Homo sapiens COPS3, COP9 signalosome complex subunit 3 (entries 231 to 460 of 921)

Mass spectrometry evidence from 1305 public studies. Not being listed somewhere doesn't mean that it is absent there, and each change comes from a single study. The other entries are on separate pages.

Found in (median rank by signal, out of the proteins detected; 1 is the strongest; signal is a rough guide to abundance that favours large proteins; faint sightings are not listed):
• T-ALL cells; no. 1500 of 7500 (1 study)
• Panc-1 cells; no. 1300 of 5600 (8 studies, middle half 1200 to 1700)
• paraganglioma; no. 1000 of 3500 (1 study)
• occipital cortex; no. 1100 of 3800 (1 study)
• KARPAS-45 cells; no. 1000 of 3400 (1 study)
• Huh7 cells (Homo sapiens with Severe acute respiratory syndrome coronavirus 2); no. 1500 of 7600 (1 study)
• HT-1080 cells; no. 1300 of 5000 (5 studies, 850 to 1500)
• OCI-AML2 cells; no. 1300 of 5200 (2 studies, 1200 to 1300)
• HEK293T cells (Homo sapiens with Human immunodeficiency virus 2); no. 510 of 820 (1 study)
• mobilized peripheral blood CD34+ cells; no. 1600 of 8300 (1 study)
• SK-N-BE(2) cells (Homo sapiens with Human alphaherpesvirus 3); no. 1300 of 5600 (1 study)
• NCI-H929 cells; no. 1600 of 8500 (1 study)
• prostate; no. 1200 of 4700 (2 studies, 810 to 1600)
• OCI-AML5 cells; no. 1400 of 5900 (1 study)
• cerebellum; no. 1100 of 3700 (5 studies, 920 to 1500)
• brainstem; no. 1100 of 4000 (1 study)
• Kasumi-1 cells; no. 1200 of 4500 (3 studies, 1100 to 1800)
• Expi293F cells; no. 1000 of 3400 (1 study)
• HSMM-C3 cells; no. 1200 of 4100 (1 study)
• MNT-1 cells; no. 1400 of 5800 (2 studies, 770 to 2000)
• EOL-1 cells; no. 1400 of 5900 (1 study)
• induced neurons; no. 1400 of 5900 (5 studies, 800 to 1500)
• CD4+CCR6+ T cells; no. 1300 of 5000 (1 study)
• LP-1 cells; no. 1600 of 8100 (1 study)
• KBM-7 cells; no. 1600 of 7500 (1 study)
• SCC13 cells; no. 1200 of 4400 (1 study)
• hTERT-BJ-5ta fibroblasts; no. 880 of 2300 (1 study)
• CD34+ hematopoietic stem/progenitor cells; no. 1500 of 7000 (1 study)
• granulosa cells; no. 1200 of 4000 (4 studies, 1100 to 1300)
• HMEC-1 cells; no. 1100 of 3300 (1 study)
• VCaP cells; no. 1400 of 6300 (2 studies, 1200 to 1700)
• lymphoblastoid cells; no. 1100 of 3600 (2 studies, 880 to 1300)
• HCT116 cells; no. 1300 of 5300 (33 studies, middle half 1100 to 1500)
• bone marrow stromal stem cells; no. 1100 of 3700 (1 study)
• bronchial epithelial cells (Homo sapiens with Severe acute respiratory syndrome-related coronavirus); no. 1400 of 5400 (1 study)
• HFFF2 cells (Homo sapiens with Human betaherpesvirus 5); no. 1500 of 6800 (1 study)
• telencephalic organoids; no. 1400 of 5900 (1 study)
• colorectal cancer organoids; no. 1500 of 6200 (3 studies, 1300 to 2000)
• HPDE cells; no. 930 of 2500 (1 study)
• HGEK-16 gingival keratinocytes (Homo sapiens with Aggregatibacter actinomycetemcomitans); no. 1100 of 3300 (1 study)
• bone marrow mesenchymal progenitor cells; no. 1100 of 3500 (1 study)
• ACHN cells; no. 1100 of 3400 (1 study)
• dermis; no. 930 of 2500 (2 studies, 470 to 1400)
• sperm; no. 1300 of 5000 (5 studies, 1100 to 2800)
• trophoblast stem cells; no. 1300 of 5200 (2 studies, 1100 to 1600)
• Huh7 cells (Homo sapiens with Zika virus); no. 790 of 1800 (1 study)
• HMy2.C1R cells; no. 1600 of 7700 (1 study)
• Huh7 cells; no. 1600 of 7200 (11 studies, middle half 1500 to 2100)
• iPSC-derived cardiomyocytes; no. 1300 of 4600 (8 studies, middle half 1000 to 1600)
• SEM cells; no. 1700 of 8100 (1 study)
• HSB-2 cells; no. 1100 of 3300 (1 study)
• neuroepithelial stem cells; no. 1100 of 3200 (1 study)
• HEL92.1.7 cells; no. 1400 of 5800 (1 study)
• U251 cells; no. 1400 of 5400 (3 studies, 940 to 1700)
• midbrain organoids; no. 1200 of 4400 (2 studies, 960 to 1500)
• leukemic stem/progenitor cells; no. 1700 of 7800 (1 study)
• Burkitt lymphoma tumor; no. 1300 of 4900 (1 study)
• diffuse intrinsic pontine glioma cells; no. 960 of 2600 (1 study)
• left atrium; no. 1400 of 5300 (1 study)
• LOUCY cells; no. 1100 of 3600 (1 study)
• memory T cells; no. 1400 of 5500 (1 study)
• PL-21 cells; no. 1400 of 5700 (1 study)
• HFF-1 cells (Homo sapiens with Human betaherpesvirus 5); no. 1400 of 5100 (1 study)
• AMO-1 cells; no. 1400 of 5300 (1 study)
• U-87 MG cells; no. 1400 of 5200 (4 studies, 520 to 2100)
• ML-2 cells; no. 1500 of 5800 (1 study)
• SK-MEL-28 cells; no. 1600 of 7000 (2 studies, 1300 to 1900)
• EBC-1 cells; no. 1600 of 7100 (1 study)
• prostate cancer organoids; no. 1600 of 7100 (1 study)
• naive T cells; no. 1400 of 5400 (1 study)
• synovial membrane; no. 1600 of 7000 (1 study)
• mature monocyte-derived dendritic cells (Homo sapiens with human herpesvirus 1); no. 1200 of 3800 (1 study)
• right atrium; no. 1400 of 5200 (2 studies)
• MD55A3 cells; no. 1700 of 7700 (1 study)
• liver sinusoidal endothelial cells; no. 1600 of 6800 (1 study)
• P12-ICHIKAWA cells; no. 1100 of 3300 (1 study)
• dermal microvascular endothelial cells; no. 1600 of 6700 (2 studies, 1400 to 1800)
• umbilical vein endothelial cells; no. 1200 of 4100 (6 studies, 1000 to 2900)
• T24 cells; no. 1300 of 4400 (4 studies, 800 to 2100)
• OVCAR-3 cells; no. 1800 of 8700 (2 studies)
• MCF7 and T47D cells; no. 1700 of 7400 (1 study)
• Mono-Mac-6 cells; no. 1500 of 6000 (1 study)
• peripheral blood leukocytes; no. 1200 of 4100 (1 study)
• ALL-SIL cells; no. 1100 of 3300 (1 study)
• left ventricle; no. 1400 of 5000 (5 studies, 1100 to 2000)
• KGN cells; no. 1200 of 4100 (3 studies, 1100 to 1700)
• U937 cells; no. 1400 of 5400 (6 studies, 1200 to 2000)
• HepAD38 cells; no. 1300 of 4400 (1 study)
• iPSC-derived cortical neurons; no. 1400 of 5500 (2 studies, 1300 to 1600)
• MDA-MB-231 cells; no. 1300 of 4600 (36 studies, middle half 1100 to 1700)
• NT2 cells; no. 1500 of 6100 (2 studies, 1400 to 1700)
• BT-20 cells; no. 1500 of 6000 (2 studies, 1300 to 1800)
• cerebral cortex; no. 1400 of 5500 (5 studies, 1000 to 2100)
• RC-K8 cells; no. 1700 of 7800 (1 study)
• 2102Ep cells; no. 1100 of 3200 (1 study)
• SK-N-BE(2) cells; no. 1600 of 6600 (2 studies)
• A549 cells (Homo sapiens with Human adenovirus C serotype 5); no. 1500 of 5600 (1 study)
• colon cancer cells; no. 1500 of 6100 (1 study)
• ECRF24 cells; no. 1100 of 3300 (1 study)
• peripheral blood leukemia cells; no. 1500 of 5600 (3 studies, 1400 to 1500)
• luminal progenitor cells; no. 1500 of 5800 (1 study)
• 22Rv1 cells; no. 1400 of 5100 (9 studies, middle half 1300 to 1800)
• SUP-T1 cells; no. 1000 of 2700 (2 studies, 820 to 1200)
• MCF10A cells; no. 1500 of 5600 (9 studies, middle half 950 to 1700)
• mesenchymal stem cells; no. 1400 of 4800 (4 studies, 1100 to 1500)
• LN-18 cells; no. 950 of 2300 (1 study)
• endothelial cells; no. 1300 of 4300 (1 study)
• Caki-2 cells; no. 1100 of 3300 (1 study)
• SNU-C5 cells (Homo sapiens with Escherichia coli); no. 1900 of 9100 (1 study)
• HT-29 cells; no. 1700 of 7500 (5 studies, 1100 to 2200)
• activated CD4+ T cells; no. 1200 of 3400 (1 study)
• lung endothelial cells; no. 1800 of 8500 (1 study)
• bladder cancer cell lines; no. 1400 of 4900 (1 study)
• RPMI-8226 cells; no. 1600 of 6200 (2 studies, 1500 to 1600)
• kidney tubulointerstitium; no. 1700 of 6800 (1 study)
• skeletal muscle fibers; no. 940 of 2200 (4 studies, 620 to 1400)
• SCC61 cells; no. 1200 of 3300 (1 study)
• SD-1 cells; no. 1500 of 5700 (1 study)
• adipocytes; no. 1200 of 3700 (2 studies, 700 to 1800)
• mature monocyte-derived dendritic cells (Homo sapiens with human herpesvirus 2); no. 1200 of 3800 (1 study)
• monocyte-derived mature dendritic cells (Homo sapiens with Human alphaherpesvirus 2); no. 1300 of 3900 (1 study)
• kidney endothelial cells; no. 1900 of 8500 (1 study)
• bone marrow reticulocytes; no. 840 of 1700 (1 study)
• DLD-1 cells; no. 1300 of 4200 (8 studies, middle half 1200 to 1500)
• PLB-985 cells; no. 1600 of 5900 (1 study)
• fibroblasts; no. 1700 of 6800 (5 studies, 1200 to 2500)
• PC-3 cells; no. 1500 of 5800 (10 studies, middle half 1100 to 1700)
• JeKo-1 cells; no. 1500 of 5500 (1 study)
• HPB-ALL cells; no. 1200 of 3200 (1 study)
• trophectoderm stem cells; no. 1100 of 3000 (1 study)
• Huh-7 Lunet cells; no. 1100 of 2700 (1 study)
• brain endothelial cells; no. 1900 of 8500 (1 study)
• MDA-MB-468 cells; no. 1500 of 5600 (5 studies, 1100 to 2200)
• heart; no. 1200 of 3500 (4 studies, 960 to 1700)
• Caki-1 cells; no. 1200 of 3400 (1 study)
• RCC4 cells; no. 1600 of 6300 (1 study)
• SW48 cells; no. 1200 of 3400 (1 study)
• craniopharyngioma; no. 1200 of 3600 (1 study)
• K029A cells; no. 1700 of 6600 (1 study)
• bone marrow mesenchymal stromal cells; no. 1400 of 4800 (2 studies, 1300 to 1600)
• SUM159PT cells; no. 1500 of 5600 (5 studies, 1000 to 3300)
• glioblastoma stem cells; no. 1200 of 3400 (1 study)
• pheochromocytoma cells; no. 1200 of 3600 (1 study)
• A549-hACE2 cells (Homo sapiens with Severe acute respiratory syndrome coronavirus 2); no. 1700 of 6700 (1 study)
• OCI-AML3 cells; no. 1400 of 4300 (3 studies, 900 to 1400)
• MOLT-16 cells; no. 1200 of 3400 (1 study)
• ChiPS4 cells; no. 1300 of 3900 (1 study)
• H1688 cells; no. 960 of 2200 (1 study)
• carotid atherosclerotic plaque; no. 1400 of 4400 (1 study)
• bronchial epithelial cells (Homo sapiens with Severe acute respiratory syndrome coronavirus 2); no. 1500 of 5400 (1 study)
• SKOV3-IP1 cells; no. 1600 of 6300 (1 study)
• prefrontal cortex; no. 1500 of 5100 (2 studies, 920 to 2000)
• Huh7 cells (Homo sapiens with Poliovirus); no. 880 of 1800 (1 study)
• dermal fibroblasts; no. 1500 of 5300 (10 studies, middle half 1200 to 1800)
• HaCaT cells (Homo sapiens with Human alphaherpesvirus 1); no. 1600 of 5800 (1 study)
• JJN-3 cells; no. 1900 of 8400 (1 study)
• MM6 cells; no. 1600 of 5900 (1 study)
• follicular fluid; no. 650 of 980 (1 study)
• tumor pericytes; no. 1600 of 5600 (1 study)
• COR-L24 cells; no. 1900 of 8500 (1 study)
• HEL cells; no. 1500 of 5500 (1 study)
• BT-474 cells; no. 1600 of 5800 (4 studies, 980 to 2100)
• Ishikawa cells; no. 1500 of 5400 (2 studies, 1400 to 1700)
• olfactory bulb; no. 1100 of 3000 (2 studies)
• HGEK-16 gingival keratinocytes (Homo sapiens with Aggregatibacter aphrophilus with Aggregatibacter actinomycetemcomitans); no. 1200 of 3300 (1 study)
• cardiac endothelial cells; no. 1900 of 8400 (1 study)
• breast; no. 1600 of 5900 (3 studies, 1200 to 2200)
• iPSC-derived cardiomyocyte differentiation culture; no. 1400 of 4400 (1 study)
• CA1 region of hippocampus; no. 1500 of 5300 (1 study)
• pancreatic duct-like organoids; no. 1500 of 5200 (2 studies, 1200 to 1800)
• peripheral blood AML blasts; no. 1600 of 5500 (1 study)
• skin organoid epidermis; no. 1800 of 7100 (1 study)
• mammary epithelial and breast cancer cell lines; no. 1400 of 4300 (1 study)
• MV4-11 cells; no. 1700 of 6300 (6 studies, 970 to 2200)
• middle temporal gyrus; no. 1200 of 3200 (1 study)
• RPE1 cells; no. 1300 of 3800 (4 studies, 910 to 1900)
• CD34+ bone marrow cells; no. 1300 of 4100 (1 study)
• NLF cells; no. 1300 of 3600 (1 study)
• A549-hACE2 cells; no. 1700 of 6700 (1 study)
• LNCaP cells; no. 1500 of 5000 (8 studies, middle half 1300 to 1700)
• cardiac fibroblasts; no. 1200 of 3200 (2 studies, 1100 to 1300)
• melanoma; no. 1800 of 7300 (3 studies, 1000 to 3400)
• Hep3B2.1-7 cells; no. 1700 of 6600 (1 study)
• SK-HEP-1 cells; no. 1300 of 3600 (1 study)
• cortical neurons; no. 980 of 2200 (1 study)
• OVCAR-8 cells; no. 1600 of 6000 (3 studies, 1200 to 1700)
• MO3.13 cells; no. 910 of 1800 (4 studies, 610 to 1100)
• keratinocytes; no. 1400 of 4100 (6 studies, 1000 to 1600)
• CD4+ CAR-T cells; no. 1500 of 5100 (1 study)
• esophageal epithelium; no. 1100 of 2500 (1 study)
• KG-1 cells; no. 1600 of 6000 (1 study)
• neurons; no. 1600 of 5800 (1 study)
• A431/CCKBR cells; no. 1300 of 3500 (1 study)
• MCF-7 cells; no. 1500 of 4600 (30 studies, middle half 1200 to 1800)
• HGEK-16 gingival keratinocytes (Homo sapiens with Aggregatibacter aphrophilus); no. 1200 of 3300 (1 study)
• OKF6/TERT1 cells; no. 1400 of 4100 (1 study)
• sensorimotor cortex; no. 1200 of 3200 (1 study)
• dentate gyrus; no. 1500 of 4900 (1 study)
• THP-1 cells; no. 1500 of 5000 (16 studies, middle half 1400 to 1800)
• pancreatic neuroendocrine neoplasm; no. 1800 of 7000 (1 study)
• double-positive cells; no. 1600 of 5800 (1 study)
• blood outgrowth endothelial cells; no. 2000 of 8300 (1 study)
• NCI-H2030 cells; no. 1600 of 5600 (2 studies, 1500 to 1700)
• NBL-S cells; no. 1400 of 3900 (1 study)
• T cells; no. 1300 of 3700 (7 studies, 830 to 2000)
• induced regulatory T cells; no. 1300 of 3500 (1 study)
• epidermis of skin equivalent; no. 1300 of 3700 (1 study)
• SNU-C5 cells; no. 2000 of 8000 (1 study)
• podocytes; no. 1100 of 2700 (2 studies, 780 to 1500)
• H441 cells; no. 1900 of 7700 (2 studies, 1700 to 2200)
• gastric cancer cell lines; no. 1900 of 7500 (1 study)
• pericytes; no. 1800 of 6500 (1 study)
• myocardium; no. 1200 of 2800 (1 study)
• K562 cells; no. 1700 of 5900 (23 studies, middle half 1300 to 1900)
• HL-60 cells; no. 1400 of 3800 (4 studies, 1200 to 2000)
• 92-1 cells; no. 1200 of 2900 (1 study)
• HPNE cells; no. 1500 of 4900 (1 study)
• Calu-3 cells (Homo sapiens with Severe acute respiratory syndrome coronavirus 2); no. 1900 of 7400 (4 studies, 1700 to 2500)
• HFF-1 cells; no. 1500 of 4700 (4 studies, 1200 to 1800)
• AML blasts; no. 1600 of 5000 (1 study)
• liver endothelial cells; no. 2000 of 8400 (1 study)
• blood platelets; no. 1300 of 3200 (3 studies, 1100 to 1300)
• prostate cancer cells; no. 2000 of 8400 (2 studies, 1400 to 2600)
• entorhinal cortex; no. 1500 of 4800 (1 study)
• cytotrophoblast progenitor cells; no. 1200 of 2900 (1 study)
• myoblasts (Homo sapiens with Zika virus); no. 1300 of 3300 (1 study)
• glomerulus; no. 1200 of 2900 (2 studies, 1000 to 1400)
• THP-1 cells (Homo sapiens with Semliki Forest virus); no. 1600 of 4900 (1 study)
• LUHMES cells; no. 1500 of 4700 (2 studies, 980 to 2100)
• BT-549 cells; no. 1700 of 5900 (4 studies, 1500 to 2000)